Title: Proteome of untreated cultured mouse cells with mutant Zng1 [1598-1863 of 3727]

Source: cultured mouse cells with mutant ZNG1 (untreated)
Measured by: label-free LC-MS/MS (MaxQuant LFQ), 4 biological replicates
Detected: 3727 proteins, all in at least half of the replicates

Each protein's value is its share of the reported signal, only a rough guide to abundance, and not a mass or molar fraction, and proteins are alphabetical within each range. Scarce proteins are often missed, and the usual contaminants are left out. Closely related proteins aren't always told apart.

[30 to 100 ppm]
Abcd3 ATP-binding cassette sub-family D member 3
Abi1 Abl interactor 1
Acin1 Apoptotic chromatin condensation inducer in the nucleus
Aco1 Cytoplasmic aconitate hydratase
Acot13 Acyl-coenzyme A thioesterase 13
Adi1 Acireductone dioxygenase
Adprh ADP-ribosylhydrolase ARH1
Agfg1 Arf-GAP domain and FG repeat-containing protein 1
Ahcyl1 S-adenosylhomocysteine hydrolase-like protein 1
Ahnak2 AHNAK nucleoprotein 2
Ankfy1 Rabankyrin-5
Apobec3 DNA dC->dU-editing enzyme APOBEC-3
Arfgap1 ADP-ribosylation factor GTPase-activating protein 1
Arfrp1 ADP-ribosylation factor-related protein 1
Atad1 Outer mitochondrial transmembrane helix translocase
Atp2b1 Plasma membrane calcium-transporting ATPase 1
Babam2 BRISC and BRCA1-A complex member 2
Bcas2 Pre-mRNA-splicing factor SPF27
Bid BH3-interacting domain death agonist
Bin1 Myc box-dependent-interacting protein 1
Birc6 Dual E2 ubiquitin-conjugating enzyme/E3 ubiquitin-protein ligase BIRC6
Blvra Biliverdin reductase A
Bola1 BolA-like protein 1
Bop1 Ribosome biogenesis protein BOP1
Bri3bp BRI3-binding protein
Bysl Bystin
Casp8 Caspase-8
Cbr3 Carbonyl reductase [NADPH] 3
Ccdc22 Coiled-coil domain-containing protein 22
Ccdc6 Coiled-coil domain-containing protein 6
Ccnb1 G2/mitotic-specific cyclin-B1
Cdipt CDP-diacylglycerol--inositol 3-phosphatidyltransferase
Cdk18 Cyclin-dependent kinase 18
Celf1 CUGBP Elav-like family member 1
Chchd4 Mitochondrial intermembrane space import and assembly protein 40
Ckb Creatine kinase B-type
Cmas N-acylneuraminate cytidylyltransferase
Cnot1 CCR4-NOT transcription complex subunit 1
Cnot9 CCR4-NOT transcription complex subunit 9
Commd3 COMM domain-containing protein 3
Cox15 Heme A synthase COX15
Cox5b Cytochrome c oxidase subunit 5B, mitochondrial
Cpsf3 Cleavage and polyadenylation specificity factor subunit 3
Cpsf4 Cleavage and polyadenylation specificity factor subunit 4
Cryz Quinone oxidoreductase
Csnk1d Casein kinase I isoform delta
Cstf2 Cleavage stimulation factor subunit 2
Cul2 Cullin-2
Cyfip1 Cytoplasmic FMR1-interacting protein 1
Dbt Lipoamide acyltransferase component of branched-chain alpha-keto acid dehydrogenase complex, mitochondrial
Ddi2 Protein DDI1 homolog 2
Ddx27 Probable ATP-dependent RNA helicase DDX27
Ddx54 ATP-dependent RNA helicase DDX54
Dhrs13 Dehydrogenase/reductase SDR family member 13
Dlgap5 Disks large-associated protein 5
Dnaaf5 Dynein axonemal assembly factor 5
Dohh Deoxyhypusine hydroxylase
Dync1li2 Cytoplasmic dynein 1 light intermediate chain 2
Eef1e1 Eukaryotic translation elongation factor 1 epsilon-1
Emc7 Endoplasmic reticulum membrane protein complex subunit 7
Enah Protein enabled homolog
Epha2 Ephrin type-A receptor 2
Eps8 Epidermal growth factor receptor kinase substrate 8
Ermp1 Endoplasmic reticulum metallopeptidase 1
Esyt2 Extended synaptotagmin-2
Exosc2 Exosome complex component RRP4
Exosc8 Exosome complex component RRP43
F11r Junctional adhesion molecule A
FAM120A Constitutive coactivator of PPAR-gamma-like protein 1
Fkbp11 Peptidyl-prolyl cis-trans isomerase FKBP11
Gak Cyclin-G-associated kinase
Gdi1 Rab GDP dissociation inhibitor alpha
Gemin5 Gem-associated protein 5
Gipc1 PDZ domain-containing protein GIPC1
Gmpr2 GMP reductase 2
Golt1b Vesicle transport protein GOT1B
Gosr2 Golgi SNAP receptor complex member 2
Gpd1l Glycerol-3-phosphate dehydrogenase 1-like protein
Gpn1 GPN-loop GTPase 1
Grb2 Growth factor receptor-bound protein 2
Grhpr Glyoxylate reductase/hydroxypyruvate reductase
Grsf1 G-rich sequence factor 1
Hdac2 Histone deacetylase 2
Heatr1 HEAT repeat-containing protein 1
Hgh1 Protein HGH1 homolog
Hgs Hepatocyte growth factor-regulated tyrosine kinase substrate
Hint2 Adenosine 5'-monophosphoramidase HINT2
Hmbs Porphobilinogen deaminase
Hmgcl Hydroxymethylglutaryl-CoA lyase, mitochondrial
Hnrnpr Heterogeneous nuclear ribonucleoprotein Q
Hnrnpul1 Heterogeneous nuclear ribonucleoprotein U-like protein 1
Hras GTPase HRas
Il1rn Interleukin-1 receptor antagonist protein
Il36a Interleukin-36 alpha
Iqgap3 IQ motif containing GTPase activating protein 3
Ist1 IST1 homolog
Kif2c Kinesin-like protein KIF2C
Lims1 LIM and senescent cell antigen-like-containing domain protein 1
Lsm12 Protein LSM12
Lsm6 U6 snRNA-associated Sm-like protein LSm6
Luc7l2 Putative RNA-binding protein Luc7-like 2
Lzic Protein LZIC
Mad2l1 Mitotic spindle assembly checkpoint protein MAD2A
Map1s Microtubule-associated protein 1S
Map2k1 Dual specificity mitogen-activated protein kinase kinase 1
Mark2 Serine/threonine-protein kinase MARK2
Mcu Calcium uniporter protein, mitochondrial
Mdp1 Magnesium-dependent phosphatase 1
Mesd LRP chaperone MESD
Misp Mitotic interactor and substrate of PLK1
Mpdu1 Mannose-P-dolichol utilization defect 1 protein
Mrpl12 Large ribosomal subunit protein bL12m
Mrpl2 Large ribosomal subunit protein uL2m
Mrpl45 Large ribosomal subunit protein mL45
Mrpl46 Large ribosomal subunit protein mL46
Mrps22 Small ribosomal subunit protein mS22
Mrps26 Small ribosomal subunit protein mS26
Mrps30 Large ribosomal subunit protein mL65
Mrps9 Small ribosomal subunit protein uS9m
Mthfd1l Monofunctional C1-tetrahydrofolate synthase, mitochondrial
Naa25 N-alpha-acetyltransferase 25, NatB auxiliary subunit
Nae1 NEDD8-activating enzyme E1 regulatory subunit
Napa Alpha-soluble NSF attachment protein
Nat10 RNA cytidine acetyltransferase
Naxd ATP-dependent (S)-NAD(P)H-hydrate dehydratase
Ncaph Condensin complex subunit 2
Ncbp1 Nuclear cap-binding protein subunit 1
Nckap1 Nck-associated protein 1
Ncln BOS complex subunit NCLN
Ncstn Nicastrin
Ndufs5 NADH dehydrogenase [ubiquinone] iron-sulfur protein 5
Nedd4l E3 ubiquitin-protein ligase NEDD4-like
Nes Nestin
Nhp2 H/ACA ribonucleoprotein complex subunit 2
Nip7 60S ribosome subunit biogenesis protein NIP7 homolog
Nmral1 NmrA-like family domain-containing protein 1
Nob1 RNA-binding protein NOB1
Noc2l NOC2 like nucleolar associated transcriptional repressor
Nop9 Nucleolar protein 9
Ntmt1 N-terminal Xaa-Pro-Lys N-methyltransferase 1
Nucb2 Nucleobindin-2
Nudcd1 NudC domain-containing protein 1
Nup160 Nuclear pore complex protein Nup160
Nup214 Nuclear pore complex protein Nup214
Nup43 Nucleoporin Nup43
Nup85 Nuclear pore complex protein Nup85
Ociad1 OCIA domain-containing protein 1
Osbp Oxysterol-binding protein 1
Osbpl3 Oxysterol-binding protein-related protein 3
Otud7b OTU domain-containing protein 7B
Palm3 Paralemmin-3
Papss1 Bifunctional 3'-phosphoadenosine 5'-phosphosulfate synthase 1
Pard6b Partitioning defective 6 homolog beta
Pcbd1 Pterin-4-alpha-carbinolamine dehydratase
Pctp Phosphatidylcholine transfer protein
Pdcd2 Programmed cell death protein 2
Pdlim5 PDZ and LIM domain protein 5
Pef1 Peflin
Pepd Xaa-Pro dipeptidase
Pgam5 Serine/threonine-protein phosphatase PGAM5, mitochondrial
Pgap1 GPI inositol-deacylase
Phpt1 14 kDa phosphohistidine phosphatase
Pkn2 Serine/threonine-protein kinase N2
Plac8 Placenta-specific gene 8 protein
Plpbp Pyridoxal phosphate homeostasis protein
Pmpcb Mitochondrial-processing peptidase subunit beta
Pmvk Phosphomevalonate kinase
Poldip2 Polymerase delta-interacting protein 2
Pole DNA polymerase epsilon catalytic subunit A
Polr2c DNA-directed RNA polymerase II subunit RPB3
Polr2h DNA-directed RNA polymerases I, II, and III subunit RPABC3
Ppil1 Peptidyl-prolyl cis-trans isomerase-like 1
Ppme1 Protein phosphatase methylesterase 1
Ppp2r5d Serine/threonine-protein phosphatase 2A 56 kDa regulatory subunit
Prkab1 5'-AMP-activated protein kinase subunit beta-1
Prkar1a cAMP-dependent protein kinase type I-alpha regulatory subunit
Prpf3 U4/U6 small nuclear ribonucleoprotein Prp3
Prrc1 Protein PRRC1
Prrc2a Protein PRRC2A
Psme4 Proteasome activator complex subunit 4
Psmg1 Proteasome assembly chaperone 1
Ptpa Serine/threonine-protein phosphatase 2A activator
Pura Transcriptional activator protein Pur-alpha
Qdpr Dihydropteridine reductase
Qki KH domain-containing RNA-binding protein QKI
Qrich1 Transcriptional regulator QRICH1
Rabggta Geranylgeranyl transferase type-2 subunit alpha
Rad23a UV excision repair protein RAD23 homolog A
Rad50 DNA repair protein RAD50
Rala Ras-related protein Ral-A
Rbpms RNA-binding protein with multiple splicing
Rfc1 Replication factor C subunit 1
Rida 2-iminobutanoate/2-iminopropanoate deaminase
Rnf114 E3 ubiquitin-protein ligase RNF114
Rnf2 E3 ubiquitin-protein ligase RING2
Rnps1 RNA-binding protein with serine-rich domain 1
Rock2 Rho-associated protein kinase 2
Rpap3 RNA polymerase II-associated protein 3
Rps6ka3 Ribosomal protein S6 kinase alpha-3
Rrp1 Ribosomal RNA processing protein 1 homolog A
Sart1 U4/U6.U5 tri-snRNP-associated protein 1
Sart3 Spliceosome associated factor 3, U4/U6 recycling protein
Scaf8 SR-related and CTD-associated factor 8
Scamp2 Secretory carrier-associated membrane protein 2
Scamp3 Secretory carrier-associated membrane protein 3
Sec11a Signal peptidase complex catalytic subunit SEC11A
Sec23ip SEC23-interacting protein
Sec24a Protein transport protein Sec24A
Sephs1 Selenide, water dikinase 1
Sf3b6 Splicing factor 3B subunit 6
Slc1a5 Neutral amino acid transporter B(0)
Slc2a1 Solute carrier family 2, facilitated glucose transporter member 1
Slx9 Ribosome biogenesis protein SLX9 homolog
Smc3 Structural maintenance of chromosomes protein 3
Snap47 Synaptosomal-associated protein 47
Snrpb2 U2 small nuclear ribonucleoprotein B''
Snrpc U1 small nuclear ribonucleoprotein C
Spag7 Sperm-associated antigen 7
Spcs1 Signal peptidase complex subunit 1
Spcs3 Signal peptidase complex subunit 3
Spryd4 SPRY domain-containing protein 4
Sri Sorcin
Stard10 START domain-containing protein 10
Stau1 Double-stranded RNA-binding protein Staufen homolog 1
Stn1 CST complex subunit STN1
Strip1 Striatin-interacting protein 1
Strn3 Striatin-3
Stx12 Syntaxin-12
Supt5h Transcription elongation factor SPT5
Sympk Symplekin
Taco1 Translational activator of cytochrome c oxidase 1
Taf1 Transcription initiation factor TFIID subunit 1
Tbc1d15 TBC1 domain family member 15
Tex10 Testis-expressed protein 10
Tm9sf2 Transmembrane 9 superfamily member 2
Tmem11 Transmembrane protein 11, mitochondrial
Tmem214 Transmembrane protein 214
Tmx2 Thioredoxin-related transmembrane protein 2
Tmx3 Protein disulfide-isomerase TMX3
Tnks1bp1 182 kDa tankyrase-1-binding protein
Tnpo2 Transportin-2
Tnpo3 Transportin-3
Tom1 Target of Myb1 membrane trafficking protein
Tor1aip1 Torsin-1A-interacting protein 1
Tra2a Transformer-2 protein homolog alpha
Trmt112 Multifunctional methyltransferase subunit TRM112-like protein
Tsnax Translin-associated protein X
Tubg1/Tubg2 Tubulin gamma-1 chain
Txndc12 Thioredoxin domain-containing protein 12
U2surp U2 snRNP-associated SURP motif-containing protein
Uba3 NEDD8-activating enzyme E1 catalytic subunit
Ubfd1 Ubiquitin domain-containing protein UBFD1
Ublcp1 Ubiquitin-like domain-containing CTD phosphatase 1
Uso1 General vesicular transport factor p115
Vamp8 Vesicle-associated membrane protein 8
Vasp Vasodilator-stimulated phosphoprotein
Vps26a Vacuolar protein sorting-associated protein 26A
Vps28 Vacuolar protein sorting-associated protein 28 homolog
Wbp11 WW domain-binding protein 11
Wdr18 WD repeat-containing protein 18
Wipi2 WD repeat domain phosphoinositide-interacting protein 2
Xpot Exportin-T
Ythdc2 3'-5' RNA helicase YTHDC2
Zc3h14 Zinc finger CCCH domain-containing protein 14
Zc3hav1 Zinc finger CCCH-type antiviral protein 1
Znf622 Cytoplasmic 60S subunit biogenesis factor ZNF622